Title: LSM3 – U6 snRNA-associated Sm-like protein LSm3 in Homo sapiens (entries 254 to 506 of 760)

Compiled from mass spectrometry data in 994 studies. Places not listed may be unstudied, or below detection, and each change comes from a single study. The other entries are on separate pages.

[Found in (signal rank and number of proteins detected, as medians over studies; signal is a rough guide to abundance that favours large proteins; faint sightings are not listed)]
  mature monocyte-derived dendritic cells	rank 1300 of 3800 (1 study)
  SW48 cells	rank 1200 of 3400 (1 study)
  colorectal tumor	rank 1500 of 5100 (4 studies, 760 to 2200)
  vertebra bone marrow	rank 1600 of 5400 (1 study)
  A375R cells	rank 1600 of 5600 (1 study)
  blood platelets	rank 940 of 1900 (1 study)
  HCT116 cells	rank 1600 of 5400 (30 studies, middle half 1000 to 2000)
  skeletal muscle	rank 1300 of 3700 (4 studies, 260 to 2600)
  skin	rank 1300 of 3400 (10 studies, middle half 550 to 1500)
  bone marrow reticulocytes	rank 910 of 1700 (1 study)
  LN-18 cells	rank 1000 of 2300 (1 study)
  ovarian tumor	rank 1900 of 7300 (3 studies, 1200 to 2300)
  SET-2 cells	rank 1700 of 5900 (1 study)
  MNT-1 cells	rank 1700 of 5800 (2 studies, 1000 to 2300)
  OCI-AML3 cells	rank 1600 of 5200 (2 studies, 780 to 2400)
  SW480 cells	rank 1900 of 7900 (5 studies, 610 to 3500)
  THP-1 cells (Homo sapiens with Mycobacterium marinum)	rank 1200 of 3100 (1 study)
  OCI-AML2 cells	rank 1600 of 5200 (2 studies, 900 to 2300)
  Calu-3 cells	rank 1900 of 7400 (2 studies, 370 to 3400)
  DAOY cells	rank 1700 of 5900 (2 studies, 680 to 2700)
  NT2-D1 cells	rank 1500 of 4800 (1 study)
  epithelial cells	rank 1200 of 2900 (1 study)
  OVCAR-3 cells	rank 1900 of 7300 (3 studies, 690 to 2100)
  liver metastasis	rank 1900 of 7000 (1 study)
  bone marrow mesenchymal progenitor cells	rank 1300 of 3500 (1 study)
  Caki-1 cells	rank 1200 of 2800 (2 studies, 990 to 1400)
  lentoid bodies	rank 2100 of 8700 (1 study)
  ALL-SIL cells	rank 1300 of 3300 (1 study)
  induced regulatory T cells	rank 1300 of 3500 (1 study)
  blood neutrophils	rank 1400 of 3900 (8 studies, middle half 620 to 2100)
  Purkinje cells	rank 1300 of 3400 (1 study)
  LOUCY cells	rank 1400 of 3600 (1 study)
  HepAD38 cells	rank 1500 of 4400 (1 study)
  mature monocyte-derived dendritic cells (Homo sapiens with human herpesvirus 2)	rank 1400 of 3800 (1 study)
  mature monocyte-derived dendritic cells (Homo sapiens with human herpesvirus 1)	rank 1400 of 3800 (1 study)
  memory T cells	rank 1700 of 5500 (1 study)
  DKFZ-BT40 cells	rank 1700 of 5600 (1 study)
  pancreatic stellate cells	rank 820 of 1300 (1 study)
  carotid atherosclerotic plaque	rank 1500 of 4400 (1 study)
  seminal vesicle	rank 980 of 1800 (1 study)
  AMO-1 cells	rank 1400 of 3900 (2 studies, 1300 to 1600)
  monocyte-derived mature dendritic cells (Homo sapiens with Human alphaherpesvirus 1)	rank 1500 of 3900 (1 study)
  MDA-MB-231 cells	rank 1500 of 4200 (27 studies, middle half 1200 to 2000)
  EOL-1 cells	rank 1800 of 5900 (1 study)
  HGEK-16 gingival keratinocytes	rank 1300 of 3100 (1 study)
  HGEK-16 gingival keratinocytes (Homo sapiens with Aggregatibacter aphrophilus)	rank 1300 of 3300 (1 study)
  skin mast cells	rank 1300 of 2900 (1 study)
  heart	rank 1300 of 3200 (4 studies, 560 to 2700)
  occipital cortex	rank 1500 of 3800 (1 study)
  HGEK-16 gingival keratinocytes (Homo sapiens with Aggregatibacter actinomycetemcomitans)	rank 1400 of 3300 (1 study)
  KARPAS-45 cells	rank 1400 of 3400 (1 study)
  HPDE cells	rank 1200 of 2500 (1 study)
  dermal fibroblasts	rank 1800 of 5900 (5 studies, 920 to 3600)
  C-33 A cells	rank 880 of 1400 (1 study)
  CD34+ bone marrow cells	rank 1500 of 4100 (1 study)
  H4 neuroglioma cells	rank 1400 of 3500 (1 study)
  MCF10A cells	rank 1400 of 3400 (9 studies, middle half 1300 to 1700)
  SD-1 cells	rank 1800 of 5700 (1 study)
  glioblastoma primary cells	rank 1400 of 3200 (1 study)
  monocyte-derived mature dendritic cells (Homo sapiens with Human alphaherpesvirus 2)	rank 1500 of 3900 (1 study)
  MO3.13 cells	rank 1100 of 2000 (3 studies, 960 to 1300)
  oocytes	rank 1100 of 1900 (1 study)
  cardiac microtissue	rank 1400 of 3300 (1 study)
  KGN cells	rank 1600 of 4600 (2 studies, 750 to 2500)
  iPSC-derived cortical neurons	rank 1800 of 5500 (2 studies, 490 to 3100)
  adipose tissue mast cells	rank 1300 of 3000 (1 study)
  monocyte-derived mature dendritic cells	rank 1500 of 3900 (1 study)
  N/TERT-1 keratinocytes	rank 2000 of 6900 (1 study)
  induced hepatocytes	rank 1900 of 5900 (1 study)
  HFF-1 cells (Homo sapiens with Human betaherpesvirus 5)	rank 1800 of 5100 (1 study)
  HPB-ALL cells	rank 1400 of 3200 (1 study)
  visceral adipose tissue	rank 980 of 1600 (1 study)
  C1R cells	rank 1200 of 2200 (1 study)
  U2OS cells	rank 1800 of 5400 (13 studies, middle half 800 to 2300)
  frontal cortex	rank 1600 of 4100 (3 studies, 1600 to 3600)
  H1975 cells	rank 1400 of 3000 (1 study)
  DLD-1 cells	rank 1600 of 4200 (8 studies, middle half 1300 to 2100)
  NCI-H660 cells	rank 2400 of 9500 (1 study)
  PC-3 and PC-3M cells	rank 1300 of 2600 (1 study)
  WaGa cells (Homo sapiens with Merkel cell polyomavirus)	rank 1600 of 4200 (1 study)
  GAMG cells	rank 2200 of 7400 (1 study)
  skin fibroblasts	rank 1700 of 4400 (5 studies, 200 to 2300)
  mature scar	rank 940 of 1400 (1 study)
  A549-ACE2 cells	rank 1800 of 5400 (2 studies, 1400 to 2300)
  SK-N-SH cells (Homo sapiens with Japanese encephalitis virus)	rank 1400 of 3200 (1 study)
  H1688 cells	rank 1200 of 2200 (1 study)
  peripheral blood mononuclear cells	rank 1900 of 5900 (3 studies, 350 to 4100)
  MDA-MB-468 cells	rank 2100 of 7000 (2 studies, 1600 to 2600)
  HEL92.1.7 cells	rank 1900 of 5800 (1 study)
  Hs 766T cells	rank 1300 of 2700 (1 study)
  colon submucosa/wall	rank 1400 of 3000 (1 study)
  PL-21 cells	rank 1900 of 5700 (1 study)
  distal colon	rank 1000 of 1600 (1 study)
  CD34+ hematopoietic stem/progenitor cells	rank 2100 of 7000 (1 study)
  SUIT-2 cells	rank 1200 of 2300 (2 studies, 1200 to 1300)
  BE(2)-C cells	rank 2200 of 7400 (1 study)
  microglia	rank 2200 of 7200 (1 study)
  A549 cells	rank 2100 of 6900 (19 studies, middle half 1400 to 3400)
  A375 cells	rank 2000 of 5900 (12 studies, middle half 1500 to 2400)
  MD55A3 cells	rank 2200 of 7700 (1 study)
  HMEC-1 cells	rank 1500 of 3300 (1 study)
  P12-ICHIKAWA cells	rank 1500 of 3300 (1 study)
  low-grade serous ovarian carcinoma cell lines	rank 1900 of 5500 (1 study)
  PEER cells	rank 1500 of 3400 (1 study)
  head and neck squamous cell carcinoma tumor	rank 2500 of 9200 (1 study)
  tear fluid	rank 1400 of 2700 (2 studies, 1300 to 1400)
  gastric tumor tissue	rank 1000 of 1500 (1 study)
  1321N1 cells	rank 2700 of 11000 (1 study)
  synovial fibroblasts	rank 1700 of 4100 (2 studies, 740 to 2600)
  SKM-1 cells	rank 2000 of 6000 (1 study)
  tumor pericytes	rank 2000 of 5600 (1 study)
  SU-DIPGXIII cells	rank 1300 of 2600 (1 study)
  RKO cells	rank 1700 of 4200 (5 studies, 350 to 3600)
  intestinal organoid monolayers (Homo sapiens with microbial community)	rank 2100 of 6300 (1 study)
  Ewing sarcoma cells	rank 2200 of 7300 (1 study)
  dentate gyrus	rank 1800 of 4900 (1 study)
  NB4 cells	rank 2000 of 6000 (1 study)
  neural stem cell spheroids	rank 1400 of 2600 (1 study)
  SUM159PT cells	rank 2000 of 5500 (3 studies, 610 to 4000)
  UM-UC-3 cells	rank 1700 of 4100 (2 studies, 1500 to 1900)
  CCRF-CEM cells	rank 1600 of 3600 (1 study)
  bone marrow mesenchymal stromal cells	rank 1800 of 4800 (2 studies, 970 to 2700)
  T cells	rank 1600 of 3700 (3 studies, 260 to 2600)
  white matter	rank 1500 of 3100 (2 studies)
  cultured adipocytes	rank 2100 of 6000 (1 study)
  THP-1 cells (Homo sapiens with Semliki Forest virus)	rank 1900 of 4900 (1 study)
  iPSC-derived microglia	rank 1900 of 5000 (2 studies, 1300 to 2500)
  cortical neurons	rank 1200 of 2200 (1 study)
  activated CD4+ T cells	rank 1600 of 3400 (1 study)
  amnion	rank 1200 of 2100 (1 study)
  SK-N-SH cells (Homo sapiens with West Nile virus)	rank 1500 of 3200 (1 study)
  SK-MEL-239 cells	rank 1800 of 4700 (1 study)
  Kasumi-1 cells	rank 1800 of 4500 (3 studies, 1000 to 2600)
  kidney	rank 1400 of 2700 (4 studies, 1100 to 1700)
  RPE1 cells	rank 1500 of 3000 (1 study)
  lung	rank 1700 of 3900 (8 studies, middle half 1300 to 2100)
  NCI-H2030 cells	rank 2000 of 5600 (2 studies, 1500 to 2600)
  NCI-H1975 cells	rank 2400 of 7900 (1 study)
  skeletal muscle myotubes	rank 1600 of 3600 (1 study)
  A549-ACE2 cells (Homo sapiens with Severe acute respiratory syndrome coronavirus 2)	rank 2000 of 5400 (2 studies, 1400 to 2600)
  MM6 cells	rank 2100 of 5900 (1 study)
  prostate cancer organoids	rank 2300 of 7100 (1 study)
  AsPC-1 cells	rank 1600 of 3200 (2 studies, 1100 to 2000)
  CFPAC-1 cells	rank 1300 of 2200 (2 studies)
  A549 cells (Homo sapiens with Influenza A virus)	rank 2300 of 7100 (4 studies, 1200 to 4700)
  KG-1a cells	rank 2100 of 6000 (1 study)
  Capan-2 cells	rank 1400 of 2400 (3 studies, 1300 to 2300)
  pluripotent stem cell-derived neurons	rank 1800 of 4100 (1 study)
  WM239A cells	rank 2300 of 7200 (1 study)
  SK-N-SH cells	rank 1600 of 3300 (1 study)
  esophageal epithelium	rank 1400 of 2500 (1 study)
  trophectoderm stem cells	rank 1500 of 3000 (1 study)
  OE19 cells	rank 1600 of 3200 (1 study)
  KG-1 cells	rank 2200 of 6000 (1 study)
  HGEK-16 gingival keratinocytes (Homo sapiens with Aggregatibacter aphrophilus with Aggregatibacter actinomycetemcomitans)	rank 1600 of 3300 (1 study)
  ACH-3P cells	rank 1400 of 2600 (1 study)
  BxPC-3 cells	rank 1400 of 2400 (1 study)
  JeKo-1 cells	rank 2100 of 5500 (1 study)
  H226 cells	rank 1600 of 3100 (1 study)
  myocardium	rank 1500 of 2800 (1 study)
  ERα-CALUX cells	rank 2000 of 4700 (1 study)
  small airway	rank 1500 of 2600 (1 study)
  DKFZ-BT66 cells	rank 2200 of 5700 (1 study)
  bone marrow plasma cells	rank 1900 of 4400 (2 studies, 270 to 3500)
  low-density neutrophils	rank 1600 of 3200 (1 study)
  PNT1A cells	rank 2100 of 5300 (1 study)
  A431/CCKBR cells	rank 1700 of 3500 (1 study)
  oral squamous cell carcinoma	rank 1900 of 4600 (1 study)
  HSB-2 cells	rank 1700 of 3300 (1 study)
  adipose-derived stem cells	rank 1600 of 3100 (1 study)
  enteroids	rank 2300 of 6300 (1 study)
  intestinal epithelial cell monolayers	rank 2200 of 5500 (1 study)
  hepatocytes	rank 1900 of 4100 (5 studies, 1700 to 2800)
  HPNE cells	rank 2100 of 4900 (1 study)
  left ventricle	rank 2000 of 4700 (4 studies, 1200 to 2600)
  perirhinal cortex	rank 2100 of 4900 (1 study)
  bone marrow mesenchymal stem cells	rank 1600 of 2900 (2 studies, 1100 to 2000)
  SK-N-BE(2) cells (Homo sapiens with Human alphaherpesvirus 3)	rank 2200 of 5600 (1 study)
  acute myeloid leukemia cells	rank 1900 of 4300 (1 study)
  1411H cells	rank 1300 of 2100 (1 study)
  UT-7 cells	rank 2300 of 5900 (1 study)
  colon mucosa	rank 1900 of 4200 (3 studies, 1700 to 2100)
  KM12SM cells	rank 2400 of 6700 (1 study)
  right ventricle myocardium	rank 1500 of 2600 (1 study)
  Mono-Mac-6 cells	rank 2300 of 6000 (1 study)
  T47D cells	rank 1900 of 4300 (6 studies, 660 to 3000)
  lymphoma cell lines	rank 2800 of 9100 (1 study)
  LPS141 cells	rank 2400 of 6600 (1 study)
  LNCaP-abl cells	rank 1300 of 1900 (1 study)
  2102Ep cells	rank 1700 of 3200 (1 study)
  SIG-M5 cells	rank 2300 of 5800 (1 study)
  PEO1 cells	rank 2400 of 6300 (1 study)
  olfactory neuroepithelial cells	rank 1600 of 2900 (1 study)
  WPMY-1 cells	rank 1700 of 3100 (1 study)
  C3A cells	rank 1800 of 3400 (1 study)
  urinary bladder	rank 2000 of 4600 (1 study)
  iPSC-derived myoblasts	rank 2300 of 5700 (1 study)
  OE33 cells	rank 2200 of 5500 (1 study)
  VCaP cells	rank 2400 of 6300 (2 studies, 660 to 4100)
  air-liquid interface bronchial epithelial cultures (Homo sapiens with Rhinovirus C)	rank 1300 of 1900 (1 study)
  neuroblastoma cells	rank 1600 of 2700 (2 studies, 520 to 2600)
  HepaRG cells	rank 1400 of 2200 (2 studies)
  kidney cortex	rank 1800 of 3600 (2 studies, 160 to 3500)
  HPAC cells	rank 1400 of 2200 (2 studies, 1400 to 1500)
  SK-MEL-2 cells	rank 2500 of 6600 (1 study)
  SK-HEP-1 cells	rank 1800 of 3600 (1 study)
  liver	rank 2100 of 4800 (12 studies, middle half 1600 to 2800)
  OCI-AML5 cells	rank 2300 of 5900 (1 study)
  LGG275 astrocytoma cells	rank 2200 of 5300 (1 study)
  PLB-985 cells	rank 2300 of 5900 (1 study)
  CuFi-5 cells	rank 1900 of 3700 (1 study)
  ME-1 cells	rank 2300 of 5800 (1 study)
  HBEC3-KT cells	rank 2100 of 4600 (1 study)
  appendix	rank 1400 of 2000 (1 study)
  HPAF-II cells	rank 1900 of 3800 (2 studies, 1600 to 2200)
  neutrophils	rank 1700 of 3000 (2 studies, 1500 to 1900)
  MKN cells	rank 1400 of 2200 (1 study)
  honeycomb cyst airway	rank 1800 of 3500 (1 study)
  iPS cells	rank 1900 of 3800 (4 studies, 1000 to 2000)
  HK-2 cells (Homo sapiens with Severe acute respiratory syndrome coronavirus 2)	rank 2000 of 4300 (1 study)
  left ventricle myocardium	rank 1600 of 2700 (1 study)
  epithelium overlying fibroblastic foci	rank 1600 of 2500 (1 study)
  MOLT-16 cells	rank 1800 of 3400 (1 study)
  keratinocytes	rank 2000 of 4100 (4 studies, 1600 to 2300)
  cerebral cortex	rank 2000 of 4100 (4 studies, 220 to 3500)
  gastric cancer cell lines	rank 2700 of 7500 (1 study)
  PL45 cells	rank 1600 of 2500 (1 study)
  HSMM-C3 cells	rank 2000 of 4100 (1 study)
  MOLT-4 cells	rank 2300 of 5600 (2 studies, 2200 to 2500)
  luminal progenitor cells	rank 2400 of 5800 (1 study)
  SW480 and SW620 cells	rank 1900 of 3700 (1 study)
  colon	rank 2100 of 4600 (4 studies, 700 to 2500)
  entorhinal cortex	rank 2200 of 4800 (1 study)
  JSQ-3 cells	rank 1800 of 3300 (1 study)
  pericytes (Homo sapiens with Human immunodeficiency virus 1 with Severe acute respiratory syndrome coronavirus 2)	rank 2600 of 6500 (1 study)
  CD4+CCR6+ T cells	rank 2300 of 5000 (1 study)
  temporal artery	rank 2100 of 4200 (1 study)
  T2 cells	rank 2200 of 4700 (1 study)
  iPSC-derived cardiac cells	rank 2700 of 6800 (1 study)
  HMC3 cells	rank 2900 of 8100 (2 studies, 870 to 4900)
  OVCAR-8 cells	rank 2500 of 6000 (1 study)
  podocytes	rank 1600 of 2400 (1 study)
  RS4;11 cells	rank 2500 of 5800 (1 study)
  HBLAK cells	rank 1600 of 2400 (1 study)
  primary hepatocytes	rank 2400 of 5400 (2 studies, 1400 to 3400)
  monocytes (Homo sapiens with Zika virus)	rank 1700 of 2800 (1 study)
  OECM-1 cells	rank 2700 of 6700 (1 study)
  U1 cells (Homo sapiens with Human immunodeficiency virus 1)	rank 2600 of 6400 (1 study)
  N/TERT keratinocytes	rank 2200 of 4700 (1 study)
  pericytes (Homo sapiens with Severe acute respiratory syndrome coronavirus 2)	rank 2600 of 6500 (1 study)
  parietal cortex	rank 2000 of 3700 (1 study)
  lung tumor	rank 2300 of 4700 (5 studies, 580 to 3000)
  renal proximal tubular epithelial cells	rank 2900 of 7500 (1 study)